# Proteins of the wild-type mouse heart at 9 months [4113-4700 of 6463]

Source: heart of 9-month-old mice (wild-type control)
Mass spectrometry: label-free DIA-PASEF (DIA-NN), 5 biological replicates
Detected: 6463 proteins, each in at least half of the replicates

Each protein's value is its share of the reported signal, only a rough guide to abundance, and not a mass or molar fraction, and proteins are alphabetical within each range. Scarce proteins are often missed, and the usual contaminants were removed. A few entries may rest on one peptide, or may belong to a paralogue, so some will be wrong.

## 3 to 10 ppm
A0A087WQH8
Aamp
Abca8b
Abcc8
Abhd4
Abtb3
Acot8
Adar
Adcy9
Adpgk
Adrm1
Ago1
Agpat1
Agpat5
Aldoc
Alg10b
Alg2
Alg5
Alg9
Alpk2
Amdhd2
Anapc2
Anapc5
Ankle2
Ankrd11
Ankrd13a
Ankrd28
Ano10
Ap1g2
Ap1s1
Apcs
Apon
App
Appl2
Aqp7
Arhgap27
Arhgef17
Arih2
Armc10
Arrb1
Arsa
Art1
Asns
Aspa
Atp1a4
Atp1b2
Atp6v1d
Atp6v1g1
Atp9a
B430319F04Rik
Bcas2
Bloc1s4
Bnip2
Borcs5
Borcs7
Brk1
Brox
Btbd1
C1qtnf9
C2
C4bpa
Ca8
Cab39l
Cadm1
Calb2
Camsap1
Capn7
Casp1
Cbfb
Cbx5
Cc2d1a
Ccdc43
Ccdc88b
Ccm2
Ccpg1
Cdc123
Cdc23
Cdc37l1
Cdk4
Cers2
Ces2g
Chac2
Chd2
Chmp2a
Chmp7
Cirbp
Ckmt1
Clca4a
Clcn3
Cnih4
Cnot3
Cnot9
Cnpy3
Cnpy4
COA4
Cog8
Col4a3
Col5a1
Commd10
Commd8
Copz1
Copz2
Coq8b
Cpsf7
Crnkl1
Crp
Csf1r
Csnk1g3
Csnk2a2
Cstf3
Ctbp2
Ctcf
Ctsf
Ctsh
Ctsl
Cybb
Cyct
Cyp2b10
Cyp2c55
Cyp39a1
Cyp3a11
D17h6s53e
D2hgdh
Dcp1a
Ddhd2
Ddo
Ddrgk1
Ddx39a
Ddx56
Degs1
Dennd1a
Deptor
Derl2
Dhfr
Dhrs13
Dhrs3
Dhx38
Dnaaf5
Dnajb12
Dnajc1
Dnajc10
Dnajc4
Dnajc5
Dock4
Dock8
Dock9
Dop1b
Dpp8
Dtd1
Dus3l
Eif2ak2
Eif2b1
Eif4ebp1
Eif4enif1
Eipr1
Eloa
Eml3
Enpp1
Enpp3
env
Eny2
Ep400
Ephb4
Epn2
Eral1
Exoc6b
Exosc5
Exosc7
Fads3
Fam120c
Fam185a
Fam98a
Farp1
Farp2
Fbln2
Fbxo3
Fbxo4
Fcn1
Fen1
Fgfr1op2
Fggy
Fgl2
Fip1l1
Fkbp9
Fmnl3
Fntb
Frmd8
Fto
Fut8
Fv1
Fyb1
Fyn
Gabpa
Gabpb1
gag-pol
Gatad2a
Gatad2b
Gatd1
Gbp5
Gdpd1
Gdpgp1
Gga2
Ggact
Ggps1
Gimap8
Gipc1
Gldn
Gltp
Gna12
Gnpda2
Golim4
Gpkow
Gramd4
Grcc10
Gtf2b
Gtf3c4
Gtf3c5
Hacd2
Hacd3
Hdac2
Hdac6
Hdgfl3
Heatr5b
Hemk2
Hexim1
Hmga1
Homer2
Homer3
Hs3st6
Hsd17b7
Hypk
Ifit3
Ighv14-2
Ighv4-1
Ighv6-6
Igkv1-135
Iglv1
Ikbkg
Ilkap
Impact
Inpp4b
Irag1
Irak1
Irf2bpl
Irgq
Itfg1
Itfg2
Itga9
Itgb1bp2
Itih5
Jagn1
Jcad
Jpt1
Kalrn
Kank1
Kidins220
Kifbp
Kpna1
Larp1b
Larp4
Larp7
Lbh
Lgals8
Lhpp
Lmod3
Lmtk2
Lrch1
Lsm1
Lsm2
Luzp1
Lyar
Lyplal1
Lyrm2
Lyrm9
Lztfl1
Mad2l1
Magi3
Map1b
Map2k6
Map3k5
Mapk8ip3
Mbd2
Mcrip1
Mdn1
Meak7
Med17
Mef2d
Mertk
Mettl9
Mfsd10
Mical3
mKIAA0410
mKIAA1769
Mknk1
Mlf2
Mphosph10
Mrm2
Mrpl33
Mrps21
Mrps33
Mta1
Mtmr3
Mtmr6
Mtpap
Mtrf1l
Mtrfr
Mul1
Mup2
Mycbp2
Myef2
Myh8
Nbeal2
Ncdn
Nck2
Nde1
Ndrg3
Ndufa4l2
Ndufaf6
Nelfb
Nmd3
Noa1
Nob1
Nop2
Ntaq1
Ntpcr
Nub1
Nup35
Nup37
Nup50
Nup88
Nvl
Nxf1
Oard1
P33monox
P4ha2
Paf1
Pafah2
Paqr9
Pard6b
Parp14
Pbrm1
Pcdh7
Pcif1
Pdcl
Pde1c
Pde4a
Pde5a
Pdf
Pdgfrb
Pdzd8
Pex26
Pgghg
Pglyrp2
Pgm2l1
Phax
Pigk
Pik3c3
Pip4k2a
Pip4k2b
Pla2g15
Pla2g4a
Pla2g4f
Plcb1
Plcl2
Pld4
Plekha2
Plekhf2
Plekhm2
Plpp1
Plpp3
Plscr3
Pltp
Plxna1
Poglut2
Pold1
Pole
Ppfibp2
Ppig
Ppih
Ppip5k1
Ppp1r8
Ppp1r9b
Ppp2cb
Ppp4c
Ppp4r2
Ppp6r2
Prkcb
Prmt7
Prorp
Prp4k
Prpf31
Prpf38a
Psat1
Psrc1
Ptar1
Ptbp2
Ptgds
Ptges3l
Ptp4a1
Ptpn2
Pum2
Pum3
Purb
Pvalb
Pvr
Pycr2
UPF0449 protein C19orf25 homolog (Q9D7E4)
Qtrt1
Rab3a
Rab8b
Rabgef1
Rai14
Ralgapa1
Ralgapa2
Rap1gap2
Rbck1
Rbpms2
Rcor1
Rdh13
Rhob
Rhog
Riok3
Ripk3
Rmdn2
Rnaseh2b
Rnf14
Rnf214
Rpa3
Rpap3
Rpl7l1
Rps6ka1
Rps6ka4
Rps6ka5
Rps6kb1
Rrm2
Rrp9
Rtf1
Rufy3
Rwdd1
Rwdd4
S100a16
Samd9l
Sash1
Sbno1
Scaf11
Scaf8
Scn5a
Scpep1
Sde2
Sdf2
Sdf4
Secisbp2l
Selenof
Sema4b
Serac1
Serinc1
Serinc3
Serpina3f
Serpine2
Serpinf1
Sf3a2
Sf3b5
Sfxn5
Shroom3
Shtn1
Sigmar1
Sirt4
Slc20a2
Slc25a17
Slc25a29
Slc25a32
Slc2a1
Slc37a4
Slc44a1
Smad4
Smarca2
Smarcb1
Smarcc1
Smarcd2
Smarce1
Smdt1
Smg1
Snrpg
Sort1
Sos1
Sp110
Sparcl1
Specc1
Sphk2
Spryd7
Srp9
Srpk2
Srr
Srsf9
Ssu72
Stag1
Stard7
Stat5a
Stradb
Strip1
Stx17
Stx2
Stxbp5
Syf2
Sytl4
Syvn1
Tarbp2
Tbc1d10b
Tbc1d13
Tbc1d2b
Tbk1
Tbl3
Tbxas1
Tcea3
Tcf25
Tcf3
Tcirg1
Tcn2
Tep1
Tex10
Tex264
Tfip11
Tgoln1
Thbd
Thoc3
Thyn1
Tmbim6
Tmcc1
Tmem14c
Tmem167a
Tmem63b
Tmem69
Tmtc3
Tnfaip8l1
Tnrc6b
Tns3
Tpk1
Tra2a
Tradd
Trav14d-3-dv8
Treml1
Trim3
Trim47
Triobp
Trip4
Trmt11
Ttc1
Ttc4
Tubgcp2
Twsg1
Txnip
Ubac1
Ube2f
Ube2j1
Uck1
Ugt2b1
Uqcc6
Urgcp
Usp39
Utp20
Glutamine synthetase (V9GZG5)
Vamp7
Vav1
Vcan
Vps53
Vwa3a
Wars2
Was
Washc1
Wdr12
Wdr43
Xpo4
Yeats4
Ythdc1
Ythdf2
Yy1
Zbtb8os
Zc3h11a
Zc3h18
Zcchc8
Zdhhc5
Zfand1
Zfp809
Zfpl1
Znf326
Znf512
Znrd2
Zranb2